== Proteome of cultured human dermal microvascular endothelial cells [1-276 of 6902] ==

Human dermal microvascular endothelial cells line the small blood vessels of the skin. Here they were grown in culture and left untreated, serving as the control arm of an experiment on cold atmospheric plasma. Cold atmospheric plasma is an ionized gas at room temperature that delivers reactive oxygen and nitrogen species and is being explored for wound healing and skin treatment. Proteins were measured in whole-cell lysates.

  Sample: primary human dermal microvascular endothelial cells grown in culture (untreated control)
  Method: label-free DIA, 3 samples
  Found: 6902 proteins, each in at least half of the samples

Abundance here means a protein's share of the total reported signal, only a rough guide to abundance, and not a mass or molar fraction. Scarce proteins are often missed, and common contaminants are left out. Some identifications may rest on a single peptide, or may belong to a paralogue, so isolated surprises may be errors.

  ACTG1 [P63261] — 3%
  H2AC6 [Q93077] — 1.9%
  EEF1A1 [P68104] — 1.8%
  GAPDH [P04406] — 1%
  H2BC11 [P06899] — 0.92%
  ENO1 [P06733] — 0.88%
  TUBB4B [P68371] — 0.8%
  VIM [P08670] — 0.75%
  LDHA [P00338] — 0.72%
  HSP90AB1 [P08238] — 0.71%
  HSPE1 [P61604] — 0.69%
  TUBA1B [P68363] — 0.68%
  PRDX1 [Q06830] — 0.65%
  H4C1 [P62805] — 0.61%
  HSPA8 [P11142] — 0.59%
  KRT8 [P05787] — 0.58%
  KRT18 [P05783] — 0.53%
  YWHAB [P31946] — 0.52%
  LDHB [P07195] — 0.5%
  ANXA2 [P07355] — 0.46%
  TPI1 [P60174] — 0.46%
  PPIA [P62937] — 0.45%
  EEF2 [P13639] — 0.43%
  LGALS1 [P09382] — 0.41%
  PFN1 [P07737] — 0.4%
  EEF1D [P29692] — 0.39%
  RAN [P62826] — 0.36%
  HNRNPC [P07910] — 0.36%
  HSPD1 [P10809] — 0.35%
  S100A6 [P06703] — 0.34%
  PKM [P14618] — 0.33%
  EEF1B2 [P24534] — 0.32%
  ACTN1 [P12814] — 0.32%
  H1-4 [P10412] — 0.32%
  HNRNPA2B1 [P22626] — 0.32%
  FLNA [P21333] — 0.32%
  AHCY [P23526] — 0.31%
  SLC25A5 [P05141] — 0.31%
  FLNB [O75369] — 0.29%
  TRAP1 [Q12931] — 0.29%
  RPS25 [P62851] — 0.28%
  HNRNPA1 [P09651] — 0.28%
  EIF4A1 [P60842] — 0.27%
  RDX [P35241] — 0.26%
  RPL27A [P46776] — 0.26%
  ANXA5 [P08758] — 0.26%
  HSP90B1 [P14625] — 0.26%
  NME1-NME2 [ENSG00000011052] — 0.25%
  SOD2 [P04179] — 0.25%
  RPS27A [P62979] — 0.25%
  TGM2 [P21980] — 0.25%
  RPLP2 [P05387] — 0.24%
  CLIC1 [O00299] — 0.24%
  RPS13 [P62277] — 0.24%
  PDIA3 [P30101] — 0.24%
  RPSA [P08865] — 0.24%
  TUBB [P07437] — 0.23%
  PRDX6 [P30041] — 0.23%
  RPS18 [P62269] — 0.23%
  HSPA1B [P0DMV9] — 0.23%
  MIF [P14174] — 0.22%
  H1-5 [P16401] — 0.22%
  EFTUD2 [Q15029] — 0.22%
  CFL1 [P23528] — 0.22%
  YWHAZ [P63104] — 0.21%
  PGK1 [P00558] — 0.21%
  ATP5F1B [P06576] — 0.21%
  CCT8 [P50990] — 0.2%
  ATP5F1A [P25705] — 0.2%
  CLTC [Q00610] — 0.2%
  TXN [P10599] — 0.19%
  CALM3 [P0DP25] — 0.19%
  HSPA9 [P38646] — 0.19%
  HSP90AA1 [P07900] — 0.19%
  RPS2 [P15880] — 0.19%
  PADI2 [Q9Y2J8] — 0.19%
  AHNAK [Q09666] — 0.18%
  RPL6 [Q02878] — 0.18%
  MYL6 [P60660] — 0.18%
  NCL [P19338] — 0.18%
  HSPA5 [P11021] — 0.18%
  TUBB2A [Q13885] — 0.18%
  RPS4X [P62701] — 0.18%
  TAGLN2 [P37802] — 0.18%
  KRT7 [P08729] — 0.18%
  CPSF7 [Q8N684] — 0.18%
  RPS14 [P62263] — 0.17%
  RPL7 [P18124] — 0.17%
  HNRNPU [Q00839] — 0.16%
  STIP1 [P31948] — 0.16%
  TUBB6 [Q9BUF5] — 0.16%
  SFN [P31947] — 0.16%
  RPL4 [P36578] — 0.16%
  PDIA4 [P13667] — 0.16%
  PABPC1 [P11940] — 0.16%
  H3-3A [P84243] — 0.15%
  RPS15A [P62244] — 0.15%
  LMNA [P02545] — 0.15%
  VCP [P55072] — 0.15%
  MYH9 [P35579] — 0.15%
  RPS9 [P46781] — 0.15%
  SLC25A3 [Q00325] — 0.15%
  CALR [P27797] — 0.15%
  PHB1 [P35232] — 0.15%
  CFL2 [Q9Y281] — 0.14%
  CS [O75390] — 0.14%
  PA2G4 [Q9UQ80] — 0.14%
  RPL13 [P26373] — 0.14%
  HSPB1 [P04792] — 0.14%
  RPS19 [P39019] — 0.14%
  RPL15 [P61313] — 0.14%
  GOT2 [P00505] — 0.14%
  P4HB [P07237] — 0.14%
  PRDX5 [P30044] — 0.14%
  NPM1 [P06748] — 0.14%
  RPL18 [Q07020] — 0.13%
  RTN4 [Q9NQC3] — 0.13%
  SYNCRIP [O60506] — 0.13%
  S100A10 [P60903] — 0.13%
  ALDOA [P04075] — 0.13%
  CSE1L [P55060] — 0.13%
  KPNB1 [Q14974] — 0.13%
  PCBP1 [Q15365] — 0.13%
  RPS7 [P62081] — 0.13%
  PRDX3 [P30048] — 0.13%
  IQGAP1 [P46940] — 0.13%
  PEBP1 [P30086] — 0.12%
  RPL7A [P62424] — 0.12%
  RPS16 [P62249] — 0.12%
  STMN1 [P16949] — 0.12%
  PCBP2 [Q15366] — 0.12%
  MDH1 [P40925] — 0.12%
  LRRC59 [Q96AG4] — 0.12%
  SQOR [Q9Y6N5] — 0.12%
  RPS3 [P23396] — 0.12%
  RPL3 [P39023] — 0.12%
  MYH10 [P35580] — 0.12%
  PHB2 [Q99623] — 0.12%
  EPHB4 [P54760] — 0.12%
  RPL8 [P62917] — 0.12%
  RPL12 [P30050] — 0.12%
  DDX39B [Q13838] — 0.12%
  PDIA6 [Q15084] — 0.12%
  ACTBL2 [Q562R1] — 0.12%
  HNRNPH1 [P31943] — 0.12%
  SRSF3 [P84103] — 0.11%
  RPLP0 [P05388] — 0.11%
  TKT [P29401] — 0.11%
  CAPZA1 [P52907] — 0.11%
  MDH2 [P40926] — 0.11%
  RPL11 [P62913] — 0.11%
  SND1 [Q7KZF4] — 0.11%
  ACAT2 [Q9BWD1] — 0.11%
  BSG [P35613] — 0.11%
  TARS1 [P26639] — 0.11%
  DDX17 [Q92841] — 0.11%
  RPS11 [P62280] — 0.1%
  VDAC2 [P45880] — 0.1%
  EEF1G [P26641] — 0.1%
  RPL24 [P83731] — 0.1%
  RPS6 [P62753] — 0.1%
  VDAC1 [P21796] — 0.1%
  MYL6B [P14649] — 0.1%
  CCT6A [P40227] — 0.1%
  RPLP1 [P05386] — 0.1%
  SHMT2 [P34897] — 0.1%
  PTGES3 [Q15185] — 0.1%
  EIF5A [P63241] — 0.1%
  RPL26 [P61254] — 0.099%
  PLEC [Q15149] — 0.099%
  CAP1 [Q01518] — 0.098%
  ITGB1 [P05556] — 0.098%
  CCT3 [P49368] — 0.097%
  HNRNPD [Q14103] — 0.097%
  TFRC [P02786] — 0.096%
  FAU [P62861] — 0.095%
  ANXA1 [P04083] — 0.094%
  MYL12A [P19105] — 0.093%
  FSCN1 [Q16658] — 0.093%
  PGAM1 [P18669] — 0.092%
  RPL10A [P62906] — 0.092%
  ERP29 [P30040] — 0.092%
  LAMP2 [P13473] — 0.092%
  PLIN3 [O60664] — 0.091%
  UBA1 [P22314] — 0.091%
  RPL29 [P47914] — 0.091%
  SH3BGRL3 [Q9H299] — 0.09%
  RPL35 [P42766] — 0.09%
  TUFM [P49411] — 0.09%
  MSN [P26038] — 0.09%
  RPL28 [P46779] — 0.09%
  ARF3 [P61204] — 0.088%
  HNRNPL [P14866] — 0.088%
  HMGA1 [P17096] — 0.088%
  GOT1 [P17174] — 0.088%
  SLC3A2 [P08195] — 0.088%
  BANF1 [O75531] — 0.087%
  FUBP1 [Q96AE4] — 0.087%
  MTHFD1 [P11586] — 0.086%
  ICAM1 [P05362] — 0.086%
  PTBP1 [P26599] — 0.086%
  NAP1L1 [P55209] — 0.086%
  HNRNPAB [Q99729] — 0.086%
  TPD52L2 [O43399] — 0.085%
  WDR1 [O75083] — 0.085%
  CANX [P27824] — 0.085%
  AHNAK2 [Q8IVF2] — 0.084%
  SRSF7 [Q16629] — 0.084%
  G3BP2 [Q9UN86] — 0.084%
  HMGB1 [P09429] — 0.084%
  TMPO [ENSG00000120802] — 0.083%
  RPS26 [P62854] — 0.083%
  DDX21 [Q9NR30] — 0.083%
  UBE2N [P61088] — 0.083%
  RPL22 [P35268] — 0.083%
  PAFAH1B3 [Q15102] — 0.083%
  ACOT7 [O00154] — 0.082%
  CCT7 [Q99832] — 0.082%
  YWHAE [P62258] — 0.082%
  GSTO1 [P78417] — 0.081%
  CNN2 [Q99439] — 0.081%
  MACROH2A1 [O75367] — 0.081%
  RPS3A [P61247] — 0.081%
  PARK7 [Q99497] — 0.081%
  ARPC4 [P59998] — 0.08%
  TXNDC17 [Q9BRA2] — 0.08%
  ATP1A3 [P13637] — 0.08%
  CD59 [P13987] — 0.08%
  TPM3 [P06753] — 0.079%
  NQO1 [P15559] — 0.079%
  TRIM28 [Q13263] — 0.077%
  ZYX [Q15942] — 0.076%
  HNRNPK [P61978] — 0.076%
  TCP1 [P17987] — 0.076%
  VAT1 [Q99536] — 0.076%
  S100A11 [P31949] — 0.076%
  PEPD [P12955] — 0.076%
  DHX9 [Q08211] — 0.076%
  APRT [P07741] — 0.075%
  ACLY [P53396] — 0.075%
  DDOST [P39656] — 0.075%
  G3BP1 [Q13283] — 0.075%
  ATIC [P31939] — 0.075%
  CDK11B [P21127] — 0.075%
  PPIB [P23284] — 0.075%
  RANBP1 [P43487] — 0.074%
  PPP2R1A [P30153] — 0.074%
  FABP5 [Q01469] — 0.074%
  RPL27 [P61353] — 0.074%
  HNRNPM [P52272] — 0.074%
  VCL [P18206] — 0.074%
  GDI2 [P50395] — 0.073%
  ARPC3 [O15145] — 0.072%
  FASN [P49327] — 0.072%
  RPN1 [P04843] — 0.071%
  ENSG00000198211 novel protein (MC1R-TUBB3 readthrough) — 0.071%
  PGD [P52209] — 0.071%
  RPL14 [P50914] — 0.07%
  XPNPEP3 [Q9NQH7] — 0.07%
  RALY [Q9UKM9] — 0.07%
  SRM [P19623] — 0.07%
  ACTN4 [O43707] — 0.07%
  RPS12 [P25398] — 0.069%
  COTL1 [Q14019] — 0.069%
  FKBP1A [P62942] — 0.069%
  SOD1 [P00441] — 0.069%
  CPNE1 [Q99829] — 0.069%
  RPS10-NUDT3 [ENSG00000270800] — 0.069%
  RPL18A [Q02543] — 0.069%
  U2AF2 [P26368] — 0.068%
  RAB8A [P61006] — 0.068%
  RAB7A [P51149] — 0.068%
  HMOX1 [P09601] — 0.068%
  CD44 [P16070] — 0.068%
  HNRNPDL [O14979] — 0.067%
  CYB5B [O43169] — 0.067%

The most abundant proteins are typical of proliferating cultured cells: cytoplasmic actin, histones, translation elongation factors, glycolytic enzymes such as GAPDH, enolase, lactate dehydrogenase and triosephosphate isomerase, tubulins and chaperones. Vimentin, filamin, alpha-actinin and galectin-1 fit a mesenchymal-type cytoskeleton. The simple-epithelial keratins 8 and 18 also rank high, above endothelial markers such as PECAM1 or von Willebrand factor, which are not among the most abundant proteins. Some cultured microvascular endothelial cells express these keratins, but their prominence may also mean the culture contains epithelial cells.